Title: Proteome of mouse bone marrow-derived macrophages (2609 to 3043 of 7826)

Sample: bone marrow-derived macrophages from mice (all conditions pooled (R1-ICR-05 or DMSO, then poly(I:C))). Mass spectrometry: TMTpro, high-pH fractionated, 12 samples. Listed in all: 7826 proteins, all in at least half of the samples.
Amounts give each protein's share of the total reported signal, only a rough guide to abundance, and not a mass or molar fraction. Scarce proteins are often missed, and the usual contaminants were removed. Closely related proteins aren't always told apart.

symbol	description	share (ppm)
Rars2	Probable arginine--tRNA ligase, mitochondrial	100
Kif20b	Kinesin-like protein KIF20B	100
Arhgap27	Rho GTPase-activating protein 27	100
Rap2b	Ras-related protein Rap-2b	100
Pola2	DNA polymerase alpha subunit B	100
Tbl3	Transducin beta-like protein 3	100
Ubxn6	UBX domain-containing protein 6	100
Htatip2	Protein HTATIP2	100
Ndufb4	NADH dehydrogenase [ubiquinone] 1 beta subcomplex subunit 4	100
Sec24a	Protein transport protein Sec24A	100
Use1	Vesicle transport protein USE1	100
Sash3	SAM and SH3 domain-containing protein 3	100
Smarcd2	SWI/SNF-related matrix-associated actin-dependent regulator of chromatin subfamily D member 2	100
Nifk	MKI67 FHA domain-interacting nucleolar phosphoprotein	100
Man1b1	Endoplasmic reticulum mannosyl-oligosaccharide 1,2-alpha-mannosidase	100
Epn1	Epsin-1	100
Brd2	Bromodomain-containing protein 2	100
Ada	Adenosine deaminase	100
Fip1l1	Pre-mRNA 3'-end-processing factor FIP1	100
C1qb	Complement C1q subcomponent subunit B	100
Mapre2	Microtubule-associated protein RP/EB family member 2	100
Ociad1	OCIA domain-containing protein 1	100
Znf598	E3 ubiquitin-protein ligase ZNF598	100
Eef1e1	Eukaryotic translation elongation factor 1 epsilon-1	100
Fam3c	Protein FAM3C	100
Phip	PH-interacting protein	100
Pfdn1	Prefoldin subunit 1	100
Arrb2	Beta-arrestin-2	100
Ralbp1	RalA-binding protein 1	100
Tmed5	Transmembrane emp24 domain-containing protein 5	100
Ppp4r3a	Serine/threonine-protein phosphatase 4 regulatory subunit 3A	100
Aldh7a1	Alpha-aminoadipic semialdehyde dehydrogenase	100
Chek2	Serine/threonine-protein kinase Chk2	100
Dglucy	D-glutamate cyclase, mitochondrial	100
Smpd4	Sphingomyelin phosphodiesterase 4	100
Eif2b1	Translation initiation factor eIF2B subunit alpha	100
Rptor	Regulatory-associated protein of mTOR	100
Ppox	Protoporphyrinogen oxidase	100
Tlr9	Toll-like receptor 9	100
Skic8	Superkiller complex protein 8	100
Slain2	SLAIN motif-containing protein 2	100
Vma22	Vacuolar ATPase assembly protein VMA22	100
Armc6	Armadillo repeat-containing protein 6	100
Pdcd5	Programmed cell death protein 5	100
Ddhd2	Triacylglycerol hydrolase DDHD2	100
Abcc4	ATP-binding cassette sub-family C member 4	100
Uevld	Ubiquitin-conjugating enzyme E2 variant 3	100
Htra2	Serine protease HTRA2, mitochondrial	100
Srpk1	SRSF protein kinase 1	100
Cog3	Conserved oligomeric Golgi complex subunit 3	100
Golm1	Golgi membrane protein 1	100
Slc12a6	Solute carrier family 12 member 6	100
Xylt2	Xylosyltransferase 2	100
Trim33	E3 ubiquitin-protein ligase TRIM33	100
Hpf1	Histone PARylation factor 1	100
Tmed2	Transmembrane emp24 domain-containing protein 2	100
Smarcad1	SWI/SNF-related matrix-associated actin-dependent regulator of chromatin subfamily A containing DEAD/H box 1	100
Atp9b	Probable phospholipid-transporting ATPase IIB	100
Maoa	Amine oxidase [flavin-containing] A	100
Setd1a	Histone-lysine N-methyltransferase SETD1A	100
Parp10	Protein mono-ADP-ribosyltransferase PARP10	100
Ctu2	Cytoplasmic tRNA 2-thiolation protein 2	100
Utp18	U3 small nucleolar RNA-associated protein 18 homolog	100
Snu13	NHP2-like protein 1	100
Kif21b	Kinesin-like protein KIF21B	100
Raf1	RAF proto-oncogene serine/threonine-protein kinase	100
Akr7a2	Aflatoxin B1 aldehyde reductase member 2	100
Polr2e	DNA-directed RNA polymerases I, II, and III subunit RPABC1	100
Msra	Mitochondrial peptide methionine sulfoxide reductase	100
Nop53	Ribosome biogenesis protein NOP53	100
Nup85	Nuclear pore complex protein Nup85	100
Eif2d	Eukaryotic translation initiation factor 2D	100
Gbp6	Guanylate-binding protein 6	100
Gnai3	Guanine nucleotide-binding protein G(i) subunit alpha-3	100
Bpnt2	Golgi-resident adenosine 3',5'-bisphosphate 3'-phosphatase	100
Pid1	PTB-containing, cubilin and LRP1-interacting protein	100
Ireb2	Iron-responsive element-binding protein 2	100
Tex10	Testis-expressed protein 10	100
Cln5	Bis(monoacylglycero)phosphate synthase CLN5	100
Sar1a	Small COPII coat GTPase SAR1A	100
Pelo	Protein pelota homolog	100
U2af1	Splicing factor U2AF 35 kDa subunit	100
Lrch3	DISP complex protein LRCH3	100
Irag2	Inositol 1,4,5-triphosphate receptor associated 2	100
Gng12	Guanine nucleotide-binding protein G(I)/G(S)/G(O) subunit gamma-12	100
Paf1	RNA polymerase II-associated factor 1 homolog	100
Prpsap2	Phosphoribosyl pyrophosphate synthase-associated protein 2	100
Ncapg2	Condensin-2 complex subunit G2	100
Sf3a2	Splicing factor 3A subunit 2	100
Znf207	BUB3-interacting and GLEBS motif-containing protein ZNF207	100
Tsg101	Tumor susceptibility gene 101 protein	100
Tmem63a	Mechanosensitive cation channel TMEM63A	100
Ppp3ca	Protein phosphatase 3 catalytic subunit alpha	100
Utp6	U3 small nucleolar RNA-associated protein 6 homolog	100
Fam107b	Protein FAM107B	100
Prps2	Ribose-phosphate pyrophosphokinase 2	100
Celf1	CUGBP Elav-like family member 1	100
Frg1	Protein FRG1	100
Cdk5	Cyclin-dependent kinase 5	100
Bst2	Bone marrow stromal antigen 2	100
Sumo2	Small ubiquitin-related modifier 2	100
Smarcb1	SWI/SNF-related matrix-associated actin-dependent regulator of chromatin subfamily B member 1	100
Tomm40	Mitochondrial import receptor subunit TOM40 homolog	100
Hm13	Signal peptide peptidase	100
Rrp1b	Ribosomal RNA processing protein 1 homolog B	100
Grwd1	Glutamate-rich WD repeat-containing protein 1	100
Setdb1	Histone-lysine N-methyltransferase SETDB1	100
Itch	E3 ubiquitin-protein ligase Itchy	100
Pex1	Peroxisomal ATPase PEX1	99
Srsf9	Serine/arginine-rich splicing factor 9	99
Rplp1	Large ribosomal subunit protein P1	99
Fam114a2	Protein FAM114A2	99
Tbc1d17	TBC1 domain family member 17	99
Gramd1b	Protein Aster-B	99
Ccnt1	Cyclin-T1	99
Cog7	Conserved oligomeric Golgi complex subunit 7	99
Ubash3b	Ubiquitin-associated and SH3 domain-containing protein B	99
Stk24	Serine/threonine-protein kinase 24	99
Cbfb	Core-binding factor subunit beta	99
Ap3m1	AP-3 complex subunit mu-1	99
Tut4	Terminal uridylyltransferase 4	99
Cyfip2	Cytoplasmic FMR1-interacting protein 2	99
Ctc1	CST complex subunit CTC1	99
Atg16l1	Autophagy-related protein 16-1	99
Trim47	E3 ubiquitin-protein ligase TRIM47	99
Cactin	Splicing factor Cactin	99
Ephx1	Epoxide hydrolase 1	99
Mrpl12	Large ribosomal subunit protein bL12m	99
Wdr37	WD repeat-containing protein 37	99
Ndufb9	NADH dehydrogenase [ubiquinone] 1 beta subcomplex subunit 9	99
Eml3	Echinoderm microtubule-associated protein-like 3	99
Cstf1	Cleavage stimulation factor subunit 1	99
Slc38a10	Solute carrier family 38 member 10	99
Clcn5	H(+)/Cl(-) exchange transporter 5	99
Shcbp1	SHC SH2 domain-binding protein 1	98
Ikbkg	NF-kappa-B essential modulator	98
Fnbp1l	Formin-binding protein 1-like	98
Nagk	N-acetyl-D-glucosamine kinase	98
Ythdc2	3'-5' RNA helicase YTHDC2	98
Wdr12	Ribosome biogenesis protein WDR12	98
Cdkn2aip	CDKN2A-interacting protein	98
Ufc1	Ubiquitin-fold modifier-conjugating enzyme 1	98
Ddx47	Probable ATP-dependent RNA helicase DDX47	98
Tra2a	Transformer-2 protein homolog alpha	98
Fam76b	Protein FAM76B	98
Gng5	Guanine nucleotide-binding protein G(I)/G(S)/G(O) subunit gamma-5	98
Gnb1	Guanine nucleotide-binding protein G(I)/G(S)/G(T) subunit beta-1	98
Dnajb12	DnaJ homolog subfamily B member 12	98
Tars2	Threonine--tRNA ligase, mitochondrial	98
Plbd1	Phospholipase B-like 1	98
Slc43a2	Large neutral amino acids transporter small subunit 4	98
Hmgn5	High mobility group nucleosome-binding domain-containing protein 5	98
Nif3l1	NIF3-like protein 1	97
Emc2	ER membrane protein complex subunit 2	97
Inpp1	Inositol polyphosphate 1-phosphatase	97
Ndufb10	NADH dehydrogenase [ubiquinone] 1 beta subcomplex subunit 10	97
Alg1	Chitobiosyldiphosphodolichol beta-mannosyltransferase	97
Ccdc86	Coiled-coil domain-containing protein 86	97
Dcaf13	DDB1- and CUL4-associated factor 13	97
Ptpn7	Tyrosine-protein phosphatase non-receptor type 7	97
Sh3glb2	Endophilin-B2	97
Pttg1ip	Pituitary tumor-transforming gene 1 protein-interacting protein	97
Mcl1	Induced myeloid leukemia cell differentiation protein Mcl-1 homolog	97
Tial1	Nucleolysin TIAR	97
Lzic	Protein LZIC	97
Ppfibp1	Liprin-beta-1	97
Mug1	Murinoglobulin-1	97
Myo7a	Unconventional myosin-VIIa	97
Stau1	Double-stranded RNA-binding protein Staufen homolog 1	97
Fbxo38	F-box only protein 38	97
Limd1	LIM domain-containing protein 1	97
Adam15	Disintegrin and metalloproteinase domain-containing protein 15	97
Wdr46	WD repeat-containing protein 46	96
Sestd1	SEC14 domain and spectrin repeat-containing protein 1	96
Nusap1	Nucleolar and spindle-associated protein 1	96
Gid8	Glucose-induced degradation protein 8 homolog	96
Ano10	Anoctamin-10	96
Slc27a1	Long-chain fatty acid transport protein 1	96
Ikbke	Inhibitor of nuclear factor kappa-B kinase subunit epsilon	96
Ptpn2	Tyrosine-protein phosphatase non-receptor type 2	96
Taf6	Transcription initiation factor TFIID subunit 6	96
Leng8	Leukocyte receptor cluster member 8 homolog	96
Ncbp3	Nuclear cap-binding protein subunit 3	96
Pde12	2',5'-phosphodiesterase 12	96
Ndufs7	NADH dehydrogenase [ubiquinone] iron-sulfur protein 7, mitochondrial	96
Ppp2r5c	Serine/threonine-protein phosphatase 2A 56 kDa regulatory subunit gamma isoform	96
Daglb	Diacylglycerol lipase-beta	96
Camkk2	Calcium/calmodulin-dependent protein kinase kinase 2	96
Chd8	Chromodomain-helicase-DNA-binding protein 8	96
Creld1	Protein disulfide isomerase Creld1	96
Cdk13	Cyclin-dependent kinase 13	96
Tlr4	Toll-like receptor 4	96
Pdpk1	3-phosphoinositide-dependent protein kinase 1	96
Fadd	FAS-associated death domain protein	96
Ate1	Arginyl-tRNA--protein transferase 1	96
Cers2	Ceramide synthase 2	96
Aaas	Aladin	96
Rab11fip1	Rab11 family-interacting protein 1	96
Arf1	ADP-ribosylation factor 1	96
Cwf19l2	CWF19-like protein 2	96
Ubxn4	UBX domain-containing protein 4	96
Strip1	Striatin-interacting protein 1	96
Ube2q1	Ubiquitin-conjugating enzyme E2 Q1	96
Casp7	Caspase-7	96
Gnl2	Nucleolar GTP-binding protein 2	95
Ece1	Endothelin-converting enzyme 1	95
Lpl	Lipoprotein lipase	95
Vta1	Vacuolar protein sorting-associated protein VTA1 homolog	95
Ubfd1	Ubiquitin domain-containing protein UBFD1	95
Cacul1	CDK2-associated and cullin domain-containing protein 1	95
Fhip2a	FHF complex subunit HOOK interacting protein 2A	95
Trmt5	tRNA (guanine(37)-N(1))-methyltransferase	95
Tnfaip8	Tumor necrosis factor alpha-induced protein 8	95
Mthfd2	Bifunctional methylenetetrahydrofolate dehydrogenase/cyclohydrolase, mitochondrial	95
Dicer1	Endoribonuclease Dicer	95
Pitpnm1	Membrane-associated phosphatidylinositol transfer protein 1	95
Wdr75	WD repeat-containing protein 75	95
Rpl36	Large ribosomal subunit protein eL36	95
Nt5c3b	7-methylguanosine phosphate-specific 5'-nucleotidase	95
Rprd2	Regulation of nuclear pre-mRNA domain-containing protein 2	95
Rela	Transcription factor p65	95
Rint1	RAD50-interacting protein 1	95
Dhdh	Trans-1,2-dihydrobenzene-1,2-diol dehydrogenase	95
Pabpn1	Polyadenylate-binding protein 2	95
Mfn2	Mitofusin-2	95
Cwc15	Spliceosome-associated protein CWC15 homolog	95
Sik3	Serine/threonine-protein kinase SIK3	95
Cyba	Cytochrome b-245 light chain	95
Acss2	Acetyl-coenzyme A synthetase, cytoplasmic	95
Ikzf1	DNA-binding protein Ikaros	95
Nedd4	E3 ubiquitin-protein ligase NEDD4	95
Ints11	Integrator complex subunit 11	94
Exosc8	Exosome complex component RRP43	94
Eif2b2	Translation initiation factor eIF2B subunit beta	94
Ndufa13	NADH dehydrogenase [ubiquinone] 1 alpha subcomplex subunit 13	94
Lpcat1	Lysophosphatidylcholine acyltransferase 1	94
Arhgap26	Rho GTPase-activating protein 26	94
Gmppa	Mannose-1-phosphate guanylyltransferase regulatory subunit alpha	94
Gga3	ADP-ribosylation factor-binding protein GGA3	94
Nol11	Nucleolar protein 11	94
Dctn4	Dynactin subunit 4	94
Uaca	Uveal autoantigen with coiled-coil domains and ankyrin repeats	94
Iqsec2	IQ motif and SEC7 domain-containing protein 2	94
Mtmr3	Phosphatidylinositol-3,5-bisphosphate 3-phosphatase MTMR3	94
Hdac6	Protein deacetylase HDAC6	94
Nav1	Neuron navigator 1	94
Nelfa	Negative elongation factor A	94
Psmd9	26S proteasome non-ATPase regulatory subunit 9	94
Rnaseh2a	Ribonuclease H2 subunit A	94
Exosc3	Exosome complex component RRP40	94
Mrpl21	Large ribosomal subunit protein bL21m	94
Ndrg1	Protein NDRG1	94
Rin1	Ras and Rab interactor 1	94
Kank2	KN motif and ankyrin repeat domain-containing protein 2	94
Prxl2b	Prostamide/prostaglandin F synthase	93
Map3k7	Mitogen-activated protein kinase kinase kinase 7	93
Gab2	GRB2-associated-binding protein 2	93
Pank4	4'-phosphopantetheine phosphatase	93
Adcy7	Adenylate cyclase type 7	93
Mpst	3-mercaptopyruvate sulfurtransferase	93
Magt1	Dolichyl-diphosphooligosaccharide--protein glycosyltransferase subunit MAGT1	93
Tbc1d22a	TBC1 domain family member 22A	93
Mtmr9	Myotubularin-related protein 9	93
Plekhf2	Pleckstrin homology domain-containing family F member 2	93
Mdp1	Magnesium-dependent phosphatase 1	93
Mrpl39	Large ribosomal subunit protein mL39	93
Rcor1	REST corepressor 1	93
Mrpl58	Large ribosomal subunit protein mL62	93
Brix1	Ribosome biogenesis protein BRX1 homolog	93
Bag3	BAG family molecular chaperone regulator 3	93
Lamtor1	Ragulator complex protein LAMTOR1	93
Prxl2a	Peroxiredoxin-like 2A	93
Bcl10	B-cell lymphoma/leukemia 10	93
Tmtc3	Protein O-mannosyl-transferase TMTC3	93
Nuf2	Kinetochore protein Nuf2	93
Rabgef1	Rab5 GDP/GTP exchange factor	93
Fuca2	Plasma alpha-L-fucosidase	93
Lemd3	Inner nuclear membrane protein Man1	93
Prps1	Ribose-phosphate pyrophosphokinase 1	93
Ascc2	Activating signal cointegrator 1 complex subunit 2	93
Edem3	ER degradation-enhancing alpha-mannosidase-like protein 3	93
Exosc6	Exosome complex component MTR3	92
Atg2b	Autophagy-related protein 2 homolog B	92
Fblim1	Filamin-binding LIM protein 1	92
Wdr41	WD repeat-containing protein 41	92
Mob1b	MOB kinase activator 1B	92
Wdtc1	WD and tetratricopeptide repeats protein 1	92
Pin1	Peptidyl-prolyl cis-trans isomerase NIMA-interacting 1	92
Pik3cb	Phosphatidylinositol 4,5-bisphosphate 3-kinase catalytic subunit beta isoform	92
Pigk	GPI-anchor transamidase	92
Vrk2	Serine/threonine-protein kinase VRK2	92
Myo1b	Unconventional myosin-Ib	92
Abca7	ATP-binding cassette sub-family A member 7	92
Snf8	Vacuolar-sorting protein SNF8	92
Gstk1	Glutathione S-transferase kappa 1	92
Lrch1	Leucine-rich repeat and calponin homology domain-containing protein 1	92
Mtcl2	Microtubule cross-linking factor 2	92
Tbce	Tubulin-specific chaperone E	92
Pcnp	PEST proteolytic signal-containing nuclear protein	92
Scaf4	SR-related and CTD-associated factor 4	92
Cops6	COP9 signalosome complex subunit 6	92
Prim2	DNA primase large subunit	92
Pip4k2c	Phosphatidylinositol 5-phosphate 4-kinase type-2 gamma	92
Irf5	Interferon regulatory factor 5	92
Eri1	3'-5' exoribonuclease 1	92
Utp15	U3 small nucleolar RNA-associated protein 15 homolog	92
Scaf8	SR-related and CTD-associated factor 8	92
Cdk6	Cyclin-dependent kinase 6	92
Rabl6	Rab-like protein 6	92
Ints10	Integrator complex subunit 10	92
Slu7	Pre-mRNA-splicing factor SLU7	91
Akr1e2	1,5-anhydro-D-fructose reductase	91
Mrtfb	Myocardin-related transcription factor B	91
Rcc1	Regulator of chromosome condensation	91
Pum1	Pumilio homolog 1	91
Fkbp9	Peptidyl-prolyl cis-trans isomerase FKBP9	91
Glyr1	Cytokine-like nuclear factor N-PAC	91
Ifi211	Interferon-activable protein 211	91
Pold3	DNA polymerase delta subunit 3	91
Baz2a	Bromodomain adjacent to zinc finger domain protein 2A	91
Tbl2	Transducin beta-like protein 2	91
Mndal	Myeloid cell nuclear differentiation antigen-like protein	91
Slc4a2	Anion exchange protein 2	91
Cnpy4	Protein canopy homolog 4	91
Znf330	Zinc finger protein 330	91
Dus3l	tRNA-dihydrouridine(47) synthase [NAD(P)(+)]-like	90
Uvrag	UV radiation resistance-associated protein	90
Relch	RAB11-binding protein RELCH	90
Med1	Mediator of RNA polymerase II transcription subunit 1	90
Suds3	Sin3 histone deacetylase corepressor complex component SDS3	90
Stx2	Syntaxin-2	90
Mrpl1	Large ribosomal subunit protein uL1m	90
Pex14	Peroxisomal membrane protein PEX14	90
Rbck1	RanBP-type and C3HC4-type zinc finger-containing protein 1	90
Akap12	A-kinase anchor protein 12	90
Timm13	Mitochondrial import inner membrane translocase subunit Tim13	90
Gtf2e2	General transcription factor IIE subunit 2	90
Plekhm1	Pleckstrin homology domain-containing family M member 1	90
Ppm1a	Protein phosphatase 1A	90
Haus4	HAUS augmin-like complex subunit 4	90
Tbc1d8b	TBC1 domain family member 8B	90
Rab9a	Ras-related protein Rab-9A	90
Atxn3	Ataxin-3	90
Fxr2	RNA-binding protein FXR2	90
Atox1	Copper transport protein ATOX1	90
Gclc	Glutamate--cysteine ligase catalytic subunit	90
Tmx2	Thioredoxin-related transmembrane protein 2	90
Nit2	Omega-amidase NIT2	90
Dr1	Protein Dr1	89
Dhrs7b	Dehydrogenase/reductase SDR family member 7B	89
Pum2	Pumilio homolog 2	89
Q9CYI0	Protein Njmu-R1	89
Nsd3	Histone-lysine N-methyltransferase NSD3	89
Smpdl3a	Cyclic GMP-AMP phosphodiesterase SMPDL3A	89
Fam111a	Serine protease FAM111A	89
Wdr44	WD repeat-containing protein 44	89
RtcA	RNA 3'-terminal phosphate cyclase	89
Mprip	Myosin phosphatase Rho-interacting protein	89
Daam1	Disheveled-associated activator of morphogenesis 1	89
Apip	Methylthioribulose-1-phosphate dehydratase	89
Akt1	RAC-alpha serine/threonine-protein kinase	89
Ncaph2	Condensin-2 complex subunit H2	89
Wdr6	tRNA (34-2'-O)-methyltransferase regulator WDR6	89
Pqbp1	Polyglutamine-binding protein 1	89
Ndufa5	NADH dehydrogenase [ubiquinone] 1 alpha subcomplex subunit 5	89
Cttn	Src substrate cortactin	89
Cd2bp2	CD2 antigen cytoplasmic tail-binding protein 2	89
Chmp3	Charged multivesicular body protein 3	89
Hltf	Helicase-like transcription factor	89
Mrps35	Small ribosomal subunit protein mS35	89
Mindy1	Ubiquitin carboxyl-terminal hydrolase MINDY-1	89
Stx5	Syntaxin-5	89
Nin	Ninein	89
Colec12	Collectin-12	89
Mrps25	Small ribosomal subunit protein mS25	89
Trappc3	Trafficking protein particle complex subunit 3	89
Ppil4	Peptidyl-prolyl cis-trans isomerase-like 4	88
Itpr2	Inositol 1,4,5-trisphosphate-gated calcium channel ITPR2	88
Pom121	Nuclear envelope pore membrane protein POM 121	88
Dnmbp	Dynamin-binding protein	88
Cog2	Conserved oligomeric Golgi complex subunit 2	88
Bphl	Serine hydrolase BPHL	88
Gga2	ADP-ribosylation factor-binding protein GGA2	88
Sugp1	SURP and G-patch domain-containing protein 1	88
Poglut2	Protein O-glucosyltransferase 2	88
Riox2	Ribosomal oxygenase 2	88
Smg8	Nonsense-mediated mRNA decay factor SMG8	88
Hspa2	Heat shock-related 70 kDa protein 2	88
Icam1	Intercellular adhesion molecule 1	88
Gnpat	Dihydroxyacetone phosphate acyltransferase	88
Rel	Proto-oncogene c-Rel	88
Gorasp2	Golgi reassembly-stacking protein 2	88
Fli1	Friend leukemia integration 1 transcription factor	88
Smndc1	Survival of motor neuron-related-splicing factor 30	88
Tgs1	Trimethylguanosine synthase	88
Dennd1a	DENN domain-containing protein 1A	88
Sumo1	Small ubiquitin-related modifier 1	88
Nckipsd	NCK-interacting protein with SH3 domain	88
Flnc	Filamin-C	88
Ccdc12	Coiled-coil domain-containing protein 12	88
Eif6	Eukaryotic translation initiation factor 6	88
Gosr2	Golgi SNAP receptor complex member 2	88
Mrpl19	Large ribosomal subunit protein bL19m	88
Denr	Density-regulated protein	88
Itga4	Integrin alpha-4	88
Papss2	Bifunctional 3'-phosphoadenosine 5'-phosphosulfate synthase 2	87
Cd93	Complement component C1q receptor	87
Cdyl	Chromodomain Y-like protein	87
Lrba	Lipopolysaccharide-responsive and beige-like anchor protein	87
Tubg1	Tubulin gamma-1 chain	87
Fads2	Acyl-CoA 6-desaturase	87
Arl6ip5	PRA1 family protein 3	87
Mapk7	Mitogen-activated protein kinase 7	87
Polr3b	DNA-directed RNA polymerase III subunit RPC2	87
Rwdd1	RWD domain-containing protein 1	87
Paox	Peroxisomal N(1)-acetyl-spermine/spermidine oxidase	87
Slc35b2	Adenosine 3'-phospho 5'-phosphosulfate transporter 1	87
Myd88	Myeloid differentiation primary response protein MyD88	87
Rnf114	E3 ubiquitin-protein ligase RNF114	87
Sting1	Stimulator of interferon genes protein	87
Babam1	BRISC and BRCA1-A complex member 1	87
Sumf2	Inactive C-alpha-formylglycine-generating enzyme 2	87
Tex2	Testis-expressed protein 2	87
Scarb2	Lysosome membrane protein 2	87
Ppp3r1	Calcineurin subunit B type 1	87
Lypla1	Acyl-protein thioesterase 1	86
Pelp1	Proline-, glutamic acid- and leucine-rich protein 1	86
Ssbp1	Single-stranded DNA-binding protein, mitochondrial	86
Bysl	Bystin	86
Cetn2	Centrin-2	86
Cwf19l1	CWF19-like protein 1	86
Fgd6	FYVE, RhoGEF and PH domain-containing protein 6	86
Zdhhc20	Palmitoyltransferase ZDHHC20	86
Ccdc25	Coiled-coil domain-containing protein 25	86
Urb1	Nucleolar pre-ribosomal-associated protein 1	86